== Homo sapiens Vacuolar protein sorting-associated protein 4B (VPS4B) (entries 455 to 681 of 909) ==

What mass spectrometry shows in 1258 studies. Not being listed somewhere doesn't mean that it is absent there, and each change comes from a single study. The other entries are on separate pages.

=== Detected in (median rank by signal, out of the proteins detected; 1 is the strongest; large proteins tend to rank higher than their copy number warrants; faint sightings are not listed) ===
skin-derived mast cells: #1500 of 4100 (1 study)
LN-229 cells: #1200 of 2900 (1 study)
middle temporal gyrus: #1300 of 3200 (1 study)
left ventricle: #1600 of 5000 (3 studies, 1400 to 2900)
podocytes: #1200 of 2700 (2 studies, 1100 to 1300)
blastocyst: #1700 of 5800 (1 study)
Panc 10.05 cells: #1700 of 5500 (1 study)
brainstem organoids: #1300 of 3000 (1 study)
BT40 cells: #1600 of 4600 (1 study)
aortic endothelial cells: #1800 of 6100 (2 studies)
Flp-In 293 cells: #2000 of 7700 (1 study)
PNT1A cells: #1700 of 5300 (1 study)
HepG2 cells: #1800 of 6200 (19 studies, middle half 1400 to 2300)
prostate cancer organoids: #1900 of 7100 (1 study)
DU145 cells: #1800 of 6200 (2 studies, 1100 to 2500)
iPSC-derived cardiomyocyte differentiation culture: #1500 of 4400 (1 study)
embryonic stem cells: #2000 of 7200 (5 studies, 970 to 3500)
paraganglioma: #1400 of 3500 (1 study)
Caco-2 cells (Homo sapiens with Severe acute respiratory syndrome coronavirus 2): #1700 of 5100 (4 studies, 890 to 2200)
LUHMES cells: #1600 of 4700 (2 studies, 1200 to 2000)
skin fibroblasts: #1500 of 4100 (9 studies, middle half 1000 to 1800)
MCF-7 cells: #1700 of 5000 (27 studies, middle half 1000 to 2300)
DKFZ-BT40 cells: #1800 of 5600 (1 study)
THP-1 cells (Homo sapiens with Mycobacterium marinum): #1300 of 3100 (1 study)
WPMY-1 cells: #1300 of 3100 (1 study)
induced hepatocytes: #1800 of 5900 (1 study)
bone marrow mesenchymal progenitor cells: #1400 of 3500 (1 study)
SW48 cells: #1400 of 3400 (1 study)
GAMG cells: #2000 of 7000 (2 studies, 1400 to 2500)
CHLA-266 cells: #1200 of 2700 (1 study)
prostate tumor orthograft (Homo sapiens with Mus musculus): #1300 of 3000 (1 study)
CD34+ bone marrow cells: #1500 of 4100 (1 study)
HEK293 Flp-In cells: #2200 of 8400 (1 study)
kidney organoids: #1500 of 3800 (2 studies, 1200 to 1800)
SUM159PT cells: #1800 of 5600 (5 studies, 1000 to 3400)
LNCaP AI cells: #2000 of 6700 (1 study)
VCaP cells: #2000 of 7100 (1 study)
foreskin fibroblasts: #1300 of 3000 (3 studies, 1200 to 1400)
nasal epithelium ALI culture: #1600 of 4300 (1 study)
visceral adipose tissue: #1200 of 2400 (2 studies, 1100 to 1300)
neural progenitor cells: #2100 of 7300 (3 studies, 790 to 2200)
SNU-387 cells: #1900 of 6300 (2 studies, 1200 to 2600)
iPS cells: #1500 of 3800 (4 studies, 710 to 1500)
giant cell tumor of bone cells: #2000 of 7000 (1 study)
SNU-423 cells: #2000 of 6600 (1 study)
3D intestinal model (Homo sapiens with Entamoeba histolytica): #860 of 1200 (1 study)
thoracic aorta: #2000 of 6800 (1 study)
nasal epithelium ALI culture (Homo sapiens with Severe acute respiratory syndrome coronavirus 2): #1600 of 4300 (1 study)
SUP-T1 cells: #1300 of 2700 (2 studies, 950 to 1600)
monocyte-derived dendritic cells: #1100 of 2100 (1 study)
retinal pigment epithelium: #2100 of 7100 (1 study)
DAOY cells: #1900 of 5900 (2 studies, 1100 to 2800)
iPSC-derived midbrain dopaminergic neurons: #2000 of 6800 (2 studies, 1500 to 2600)
H9 embryonic stem cells: #1700 of 4600 (1 study)
C-33 A cells: #920 of 1400 (1 study)
ovarian clear cell carcinoma cells: #2000 of 6100 (1 study)
peripheral blood AML blasts: #1900 of 5500 (1 study)
patient-derived tumoroids: #2000 of 6600 (1 study)
bone marrow mesenchymal stromal cells: #1700 of 4800 (2 studies, 1200 to 2300)
infrarenal aorta: #1200 of 2300 (1 study)
iPSC-derived neurons: #2100 of 6800 (6 studies, 930 to 2600)
HMC3 cells: #2300 of 8200 (1 study)
vertebra: #1900 of 5700 (1 study)
heart left ventricle: #2100 of 6800 (2 studies, 1700 to 2500)
OE33 cells: #1700 of 4600 (2 studies, 880 to 2600)
NCI-H1975 cells: #1900 of 5500 (2 studies, 1500 to 2200)
HEK293T cells: #1900 of 5600 (35 studies, middle half 1400 to 2500)
kidney tubules: #1800 of 5000 (1 study)
pericytes (Homo sapiens with Severe acute respiratory syndrome coronavirus 2): #2100 of 6500 (1 study)
U251 cells: #2100 of 6600 (2 studies, 1300 to 2900)
rectal cancer: #1600 of 4000 (1 study)
pluripotent stem cell-derived neurons: #1600 of 4100 (1 study)
urinary bladder: #1400 of 3100 (2 studies, 1000 to 1800)
teratoma: #1500 of 3400 (1 study)
cortical organoids: #1800 of 4900 (4 studies, 1500 to 3500)
PC-3 and PC-3M cells: #1300 of 2600 (1 study)
semen: #1100 of 1800 (1 study)
pancreatic stroma: #1900 of 5300 (1 study)
A549-ACE2 cells (Homo sapiens with Severe acute respiratory syndrome coronavirus 2): #2000 of 5700 (3 studies, 1900 to 2300)
aortic smooth muscle cells: #1900 of 5300 (1 study)
glioblastoma stem cells: #1500 of 3400 (1 study)
ACH-3P cells: #1300 of 2600 (1 study)
adipose tissue mast cells: #1400 of 3000 (1 study)
ACHN cells: #1500 of 3400 (1 study)
osteosarcoma cells: #2200 of 7100 (1 study)
SW480 cells: #2100 of 6700 (8 studies, middle half 1500 to 3400)
carotid atherosclerotic plaque: #1400 of 3000 (2 studies, 1100 to 1800)
A549-ACE2 cells (Homo sapiens with Severe acute respiratory syndrome-related coronavirus): #2000 of 5700 (1 study)
SK-N-SH cells (Homo sapiens with West Nile virus): #1500 of 3200 (1 study)
distal colon: #1000 of 1600 (1 study)
ECRF24 cells: #1500 of 3300 (1 study)
pericytes (Homo sapiens with Human immunodeficiency virus 1 with Severe acute respiratory syndrome coronavirus 2): #2100 of 6500 (1 study)
SCC61 cells: #1500 of 3300 (1 study)
H4 cells: #1900 of 5100 (1 study)
epithelium overlying fibroblastic foci: #1300 of 2500 (1 study)
KM12C cells: #2200 of 6800 (1 study)
NUGC-4 cells: #1300 of 2300 (1 study)
A549 cells (Homo sapiens with Severe acute respiratory syndrome coronavirus 2): #1700 of 4100 (4 studies, 970 to 1800)
hepatic stellate cells: #2200 of 6400 (1 study)
Caki-1 cells: #1600 of 3400 (1 study)
Huh7 cells (Homo sapiens with Severe acute respiratory syndrome coronavirus 2): #2100 of 5900 (2 studies, 970 to 3200)
KM12SM cells: #2200 of 6700 (1 study)
glioma stem cells: #2300 of 7000 (3 studies, 490 to 2600)
2102Ep cells: #1500 of 3200 (1 study)
hepatic progenitor cells: #1600 of 3400 (1 study)
WM-266-4 cells: #1300 of 2500 (1 study)
lymph node: #1200 of 2000 (1 study)
A549-ACE2 cells: #2100 of 5700 (3 studies, 2000 to 2300)
kidney cortex: #1900 of 4600 (2 studies, 1800 to 1900)
DKFZ-BT66 cells: #2100 of 5700 (1 study)
JSQ-3 cells: #1600 of 3300 (1 study)
NCI-H2030 cells: #2100 of 5600 (2 studies, 1900 to 2200)
C3A cells: #1600 of 3400 (1 study)
prostate: #1400 of 2500 (3 studies, 1000 to 1700)
granulosa cells: #1800 of 4000 (4 studies, 920 to 2200)
KYSE-270 cells: #2500 of 8300 (1 study)
telencephalic organoids: #2100 of 5900 (1 study)
SCC13 cells: #1800 of 4400 (1 study)
SK-N-SH cells (Homo sapiens with Japanese encephalitis virus): #1600 of 3200 (1 study)
neural stem cell spheroids: #1400 of 2600 (1 study)
SK-MEL-2 cells: #2300 of 6600 (1 study)
A549 cells (Homo sapiens with Influenza A virus): #2400 of 7100 (4 studies, 1300 to 4300)
astrocytes (Homo sapiens with Severe acute respiratory syndrome coronavirus 2): #2100 of 5600 (1 study)
mammary xenograft tumor (Homo sapiens with Mus musculus): #2600 of 8100 (1 study)
placental villi: #1600 of 3200 (1 study)
MKN45 cells: #1400 of 2400 (1 study)
HepaRG cells: #1400 of 2400 (1 study)
hepatocytes: #1800 of 4100 (7 studies, 1500 to 2800)
OCI-Ly1 cells: #2500 of 7900 (1 study)
MUTZ-3 cells: #1800 of 4200 (1 study)
cartilage chondrocytes: #1600 of 3100 (1 study)
testis: #1800 of 3900 (2 studies, 830 to 2700)
NT2-D1 cells: #2000 of 4800 (1 study)
pheochromocytoma cells: #1700 of 3600 (1 study)
skeletal muscle myotubes: #1700 of 3400 (2 studies, 1300 to 2100)
cervical squamous cell carcinoma cells: #2300 of 6300 (1 study)
3D bone model: #1700 of 3300 (1 study)
Huh1 cells: #2200 of 5900 (2 studies, 1900 to 2500)
Caco-2 cells: #2000 of 4900 (6 studies, 480 to 2600)
brain: #2100 of 5100 (3 studies, 1500 to 4200)
HCCLM3 cells: #2200 of 5800 (1 study)
SW620 cells: #2400 of 6700 (4 studies, 2100 to 3600)
kidney tubulointerstitium: #2400 of 6800 (1 study)
placental villi (Homo sapiens with Zika virus): #1700 of 3200 (1 study)
tumor interstitial fluid: #1400 of 2200 (1 study)
astrocytes (Homo sapiens with Human immunodeficiency virus 1 with Severe acute respiratory syndrome coronavirus 2): #2200 of 5600 (1 study)
temporal lobe: #1800 of 3800 (1 study)
CHME3 cells: #1800 of 3800 (1 study)
SK-N-SH cells: #1700 of 3300 (1 study)
H226 cells: #1600 of 3100 (1 study)
hepatocyte spheroids: #1700 of 3200 (3 studies, 1600 to 2000)
skin mast cells: #1600 of 2900 (1 study)
Huh7 cells: #2500 of 7300 (10 studies, middle half 1800 to 2900)
OVCAR-8 cells: #2300 of 6300 (2 studies, 2200 to 2500)
thyroid gland: #1900 of 4100 (2 studies, 1200 to 2600)
iPSC-derived retinal pigment epithelium: #2600 of 7600 (1 study)
H4 neuroglioma cells: #1700 of 3500 (1 study)
SU.86.86 cells: #2600 of 7900 (1 study)
OECM-1 cells: #2400 of 6700 (1 study)
C1R cells: #1400 of 2200 (1 study)
NUGC cells: #1400 of 2200 (1 study)
SeAx cells: #1800 of 3500 (1 study)
myocardium: #2300 of 6000 (1 study)
SK-BR-3 cells: #2200 of 5600 (3 studies, 2100 to 2600)
osteoblasts: #2500 of 7100 (1 study)
bone marrow mesenchymal stem cells: #1900 of 4000 (3 studies, 1000 to 2300)
adipose-derived stem cells: #1700 of 3100 (1 study)
prefrontal cortex: #2800 of 8500 (1 study)
epithelial cells: #1600 of 2900 (1 study)
endometrium: #1900 of 4000 (1 study)
D283 Med cells: #3000 of 9600 (1 study)
hepatocyte-like cells: #1700 of 3300 (1 study)
medulla oblongata: #1700 of 2900 (1 study)
AsPC-1 cells: #2200 of 5300 (2 studies, 1600 to 2900)
EA.hy926 cells: #2700 of 7900 (2 studies, 1700 to 3700)
Tig120 fibroblasts: #1800 of 3500 (1 study)
iPSC-derived neural cells: #2800 of 8300 (1 study)
pericytes: #2500 of 6500 (1 study)
SiHa cells (Homo sapiens with Human papillomavirus type 16): #1900 of 3900 (1 study)
OE19 cells: #1800 of 3200 (1 study)
cerebral organoids: #2500 of 6500 (6 studies, 1300 to 3600)
AGS cells: #2300 of 5300 (3 studies, 2100 to 2400)
293T cells: #2300 of 5400 (2 studies, 1700 to 2900)
white matter: #1900 of 3600 (3 studies, 1800 to 2700)
T-REx-293 cells: #2600 of 7100 (2 studies, 1400 to 3800)
SUIT-2 cells: #1600 of 2500 (1 study)
C-28/I2 cells: #1900 of 3800 (1 study)
heart: #2100 of 4300 (2 studies, 1700 to 2400)
143B cells: #2100 of 4500 (1 study)
A549 cells (Homo sapiens with Human adenovirus C serotype 5): #2400 of 5600 (1 study)
A549 cells (Homo sapiens with Influenza B virus): #2300 of 5300 (1 study)
bile duct: #2200 of 4600 (1 study)
carotid artery: #1500 of 2200 (1 study)
hTERT-BJ-5ta fibroblasts: #1500 of 2300 (1 study)
451Lu cells: #2000 of 4000 (1 study)
NCI-H1650 cells: #1900 of 3300 (1 study)
adipocytes: #2000 of 3700 (2 studies, 1700 to 2200)
NCI-H838 cells: #1800 of 3100 (1 study)
MCF7 and T47D cells: #2800 of 7400 (1 study)
parietal cortex: #2000 of 3700 (1 study)
293T cells (Homo sapiens with Severe acute respiratory syndrome coronavirus 2): #2800 of 7600 (1 study)
Caki-2 cells: #1900 of 3300 (1 study)
SK-HEP-1 cells: #2000 of 3600 (1 study)
BT-20 cells: #2500 of 6000 (2 studies, 1100 to 3900)
neuroblastoma cells: #2000 of 3800 (1 study)
NCI-H1568 cells: #2700 of 7200 (1 study)
SCaBER cells: #2400 of 5400 (1 study)
ChiPS4 cells: #2000 of 3900 (1 study)
valve interstitial cells: #2900 of 7600 (1 study)
Huh7 xenograft tumor (Homo sapiens with Mus musculus): #2200 of 4400 (1 study)
PEO1 cells: #2600 of 6300 (1 study)
cardiac organoids: #2400 of 5100 (2 studies, 1500 to 3300)
differentiated neural progenitor cells: #2600 of 5900 (1 study)
soleus muscle: #2000 of 3600 (1 study)
hESC-derived organoids: #2800 of 7200 (1 study)
glomerulus: #1800 of 2900 (2 studies, 840 to 2800)
skull: #2200 of 4200 (2 studies, 1900 to 2500)
H1975 cells: #1800 of 3000 (1 study)
small airway: #1700 of 2600 (1 study)
double-positive cells: #2500 of 5800 (1 study)
naive pluripotent stem cells: #2200 of 4300 (1 study)
anus: #1700 of 2600 (1 study)
SGBS preadipocytes: #1700 of 2600 (1 study)
HK-2 cells: #2300 of 4600 (2 studies, 1700 to 3000)
dorsolateral prefrontal cortex: #1800 of 2800 (1 study)
cerebral cortex: #2500 of 5500 (4 studies, 2200 to 3600)
HCC1937 cells: #2200 of 4100 (1 study)